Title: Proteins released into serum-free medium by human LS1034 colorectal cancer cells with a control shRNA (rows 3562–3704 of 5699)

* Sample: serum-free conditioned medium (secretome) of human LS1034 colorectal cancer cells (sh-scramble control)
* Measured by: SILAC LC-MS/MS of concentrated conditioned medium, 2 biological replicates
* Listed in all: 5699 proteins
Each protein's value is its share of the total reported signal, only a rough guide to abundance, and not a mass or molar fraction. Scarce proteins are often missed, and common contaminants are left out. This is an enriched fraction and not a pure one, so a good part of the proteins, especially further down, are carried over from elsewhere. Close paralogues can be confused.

3562. NRM — 3.9 ppm, seen in 1 of 2, known location: nucleus
3563. PPFIBP2 — 3.9 ppm
3564. NAA38 — 3.9 ppm, seen in 1 of 2, known location: cytoplasm and nucleus
3565. UBE4B — 3.9 ppm, known location: cytoplasm and nucleus
3566. RPP25 — 3.9 ppm, known location: nucleus and nucleolus
3567. CUL5 — 3.9 ppm, known location: nucleus
3568. NUP155 — 3.9 ppm, seen in 1 of 2, known location: nucleus and nuclear pore complex
3569. TXNL4B — 3.9 ppm, known location: nucleus
3570. MPP1 — 3.9 ppm, known location: cell membrane and cell projection
3571. COPZ1 — 3.9 ppm, known location: cytoplasm and Golgi
3572. TTC9C — 3.9 ppm, seen in 1 of 2
3573. ARHGAP32 — 3.9 ppm, known location: postsynaptic density and cell projection
3574. ERCC5 — 3.9 ppm, known location: nucleus and chromosome
3575. HOOK2 — 3.9 ppm, known location: cytoplasm and cytoskeleton
3576. NR1H3/NR1H2 — 3.9 ppm, known location: nucleus and cytoplasm
3577. BAG4 — 3.9 ppm, known location: cytoplasm
3578. B4DLN1, Mitochondrial dicarboxylate carrier — 3.9 ppm
3579. GEMIN6 — 3.9 ppm, known location: nucleus and nucleoplasm
3580. ITPR3 — 3.9 ppm, known location: endoplasmic reticulum and cytoplasmic vesicle
3581. GPX4 — 3.9 ppm, known location: mitochondrion and cytoplasm
3582. SEMA5A — 3.8 ppm, known location: membrane
3583. NSRP1 — 3.8 ppm, known location: nucleus
3584. CRTAC1 — 3.8 ppm, known location: secreted and extracellular space
3585. CCDC47 — 3.8 ppm, known location: endoplasmic reticulum and rough endoplasmic reticulum membrane
3586. SMARCA5 — 3.8 ppm, known location: nucleus and chromosome
3587. ENTPD5 — 3.8 ppm, known location: endoplasmic reticulum and secreted
3588. FAM98A — 3.8 ppm, seen in 1 of 2
3589. LAMA2 — 3.8 ppm, known location: secreted and extracellular space
3590. WDR26 — 3.8 ppm, known location: cytoplasm and nucleus
3591. SMC3 — 3.8 ppm, known location: nucleus and chromosome
3592. ADAP1 — 3.8 ppm, known location: nucleus and cytoplasm
3593. ENPP5 — 3.8 ppm, known location: secreted and membrane
3594. HPDL — 3.8 ppm, known location: mitochondrion
3595. MARK2 — 3.8 ppm, known location: cell membrane and cytoplasm
3596. COG7 — 3.8 ppm, known location: Golgi
3597. INPPL1 — 3.8 ppm, known location: cytoplasm and cytosol
3598. SNF8 — 3.8 ppm, known location: cytoplasm and endosome membrane
3599. ZNF292 — 3.8 ppm, seen in 1 of 2, known location: nucleus
3600. VIRMA — 3.8 ppm, known location: nucleus and nucleoplasm
3601. LEMD3 — 3.8 ppm, known location: nucleus
3602. RAB18 — 3.8 ppm, known location: endoplasmic reticulum and Golgi
3603. REEP6 — 3.7 ppm, known location: endoplasmic reticulum and cytoplasmic vesicle
3604. TPD52L1 — 3.7 ppm
3605. GALNT16 — 3.7 ppm, known location: Golgi
3606. DDX18 — 3.7 ppm, known location: nucleus and nucleolus
3607. PARG — 3.7 ppm, known location: nucleus and cytoplasm
3608. WDR54 — 3.7 ppm, known location: vesicle and cytoplasm
3609. DENND4C — 3.7 ppm, known location: cytoplasmic vesicle membrane and cell membrane
3610. SULT2B1 — 3.7 ppm, known location: cytoplasm and cytosol
3611. POLR3C — 3.7 ppm, known location: nucleus
3612. CPA4 — 3.7 ppm, known location: secreted
3613. GGT7 — 3.7 ppm, known location: membrane
3614. C3orf38 — 3.7 ppm
3615. GNB2 — 3.7 ppm, known location: cytoplasm and perinuclear region
3616. ITGB5 — 3.7 ppm, seen in 1 of 2, known location: cell membrane
3617. APOD — 3.7 ppm, known location: secreted
3618. GNL3 — 3.7 ppm, known location: nucleus and nucleolus
3619. TMEM59 — 3.7 ppm, known location: late endosome membrane and lysosome
3620. BPNT2 — 3.7 ppm, known location: Golgi
3621. GABPB1 — 3.7 ppm, known location: nucleus
3622. KANSL3 — 3.7 ppm, seen in 1 of 2, known location: nucleus and mitochondrion
3623. CUEDC2 — 3.7 ppm, known location: cytoplasm and nucleus
3624. BORCS5 — 3.7 ppm, seen in 1 of 2, known location: lysosome
3625. ZNF592 — 3.7 ppm, known location: nucleus
3626. CTSK — 3.7 ppm, known location: lysosome and secreted
3627. SERGEF — 3.7 ppm, known location: cytoplasm and nucleus
3628. RELT — 3.6 ppm, known location: cell membrane and cytoplasm
3629. BRAP — 3.6 ppm, known location: cytoplasm
3630. PCCB — 3.6 ppm, known location: mitochondrion
3631. TRMT1L — 3.6 ppm, known location: nucleus and nucleolus
3632. LUC7L3 — 3.6 ppm, known location: nucleus
3633. ATG14 — 3.6 ppm, seen in 1 of 2, known location: cytoplasm and endoplasmic reticulum
3634. CTSF — 3.6 ppm, known location: lysosome
3635. MYO1C — 3.6 ppm, known location: cytoplasm and nucleus
3636. CCND1 — 3.6 ppm, known location: nucleus and cytoplasm
3637. HTT — 3.6 ppm, known location: cytoplasm and nucleus
3638. COLGALT1 — 3.6 ppm, known location: endoplasmic reticulum
3639. RASA1 — 3.6 ppm, known location: cytoplasm
3640. KMT2C — 3.6 ppm, known location: nucleus
3641. CALB2/CALB1 — 3.6 ppm, known location: synapse and cell projection
3642. DNAJC5 — 3.6 ppm, known location: cytoplasm and cytosol
3643. TST — 3.6 ppm, known location: mitochondrion
3644. LSM14B — 3.6 ppm, known location: cytoplasm and cytoplasmic ribonucleoprotein granule
3645. MAP3K20 — 3.6 ppm, known location: cytoplasm and nucleus
3646. WDR37 — 3.6 ppm, known location: cytoplasm and nucleus
3647. DYNC1LI1 — 3.6 ppm, known location: cytoplasm and chromosome
3648. PES1 — 3.6 ppm, known location: nucleus and nucleolus
3649. RIOX2 — 3.6 ppm, known location: nucleus and nucleolus
3650. INCENP — 3.6 ppm, known location: nucleus and chromosome
3651. AGPAT5 — 3.6 ppm, seen in 1 of 2, known location: endoplasmic reticulum and nucleus
3652. SPINDOC — 3.6 ppm, known location: nucleus and chromosome
3653. CSTF2T — 3.6 ppm, known location: nucleus
3654. TOX4 — 3.6 ppm, known location: nucleus and chromosome
3655. ABHD11 — 3.6 ppm, seen in 1 of 2, known location: mitochondrion
3656. SMOC1 — 3.6 ppm, known location: secreted and extracellular space
3657. FBL — 3.6 ppm, known location: nucleus and nucleolus
3658. ALKBH5 — 3.6 ppm, known location: nucleus
3659. LIPG — 3.6 ppm, known location: secreted
3660. CYSTM1 — 3.6 ppm, known location: membrane
3661. MLF2 — 3.6 ppm, known location: cytoplasm and nucleus
3662. CDC37L1 — 3.5 ppm, known location: cytoplasm
3663. NFU1 — 3.5 ppm, known location: mitochondrion and cytoplasm
3664. NUP153 — 3.5 ppm, known location: nucleus and nuclear pore complex
3665. PXK — 3.5 ppm, known location: cytoplasm and cell membrane
3666. GRSF1 — 3.5 ppm, known location: mitochondrion and cytoplasm
3667. TM7SF3 — 3.5 ppm, known location: cell membrane
3668. ATP6V1H — 3.5 ppm, known location: cytoplasmic vesicle and clathrin-coated vesicle membrane
3669. NCK1 — 3.5 ppm, known location: cytoplasm and endoplasmic reticulum
3670. SPRY4 — 3.5 ppm, known location: cytoplasm and cell projection
3671. RPS6 — 3.5 ppm, known location: cytoplasm and nucleus
3672. PELP1 — 3.5 ppm, known location: nucleus and nucleolus
3673. COMMD4 — 3.5 ppm, known location: cytoplasm and nucleus
3674. ZFAND6 — 3.5 ppm, known location: cytoplasm
3675. DNAJC21 — 3.5 ppm, known location: cytoplasm and nucleus
3676. GMPPA — 3.5 ppm, known location: cytoplasm
3677. ANXA13 — 3.5 ppm, known location: apical cell membrane and cell membrane
3678. NKRF — 3.5 ppm, known location: nucleus and nucleolus
3679. CASTOR2 — 3.5 ppm, known location: cytoplasm and cytosol
3680. DUS3L — 3.5 ppm
3681. USP24 — 3.5 ppm
3682. IFIT5 — 3.5 ppm, known location: cell projection and ruffle membrane
3683. STK4 — 3.5 ppm, known location: cytoplasm and nucleus
3684. PHRF1 — 3.5 ppm
3685. KIAA1217 — 3.5 ppm, known location: cytoplasm and cytoskeleton
3686. SUGP2 — 3.5 ppm, seen in 1 of 2, known location: nucleus
3687. USP25 — 3.5 ppm, known location: cytoplasm and nucleus
3688. BCL9 — 3.5 ppm, known location: nucleus
3689. PRPSAP1 — 3.5 ppm
3690. IL20RA — 3.4 ppm, known location: membrane
3691. TRMT11 — 3.4 ppm, known location: cytoplasm
3692. RNF2 — 3.4 ppm, known location: nucleus and cytoplasm
3693. MTMR2 — 3.4 ppm, seen in 1 of 2, known location: cytoplasm and early endosome membrane
3694. MMP9 — 3.4 ppm, seen in 1 of 2, known location: secreted and extracellular space
3695. P3H1 — 3.4 ppm, known location: endoplasmic reticulum and secreted
3696. ATG5 — 3.4 ppm, seen in 1 of 2, known location: cytoplasm and preautophagosomal structure membrane
3697. CAPN15 — 3.4 ppm
3698. EIF2B2 — 3.4 ppm, known location: cytoplasm and cytosol
3699. CILP2 — 3.4 ppm, known location: secreted and extracellular space
3700. FAM83H — 3.4 ppm, known location: cytoplasm and cytoskeleton
3701. TAOK3 — 3.4 ppm, known location: cytoplasm and cell membrane
3702. DHX16 — 3.4 ppm, known location: nucleus and nucleoplasm
3703. ATF2 — 3.4 ppm, known location: nucleus and cytoplasm
3704. OAS3 — 3.4 ppm, known location: cytoplasm and nucleus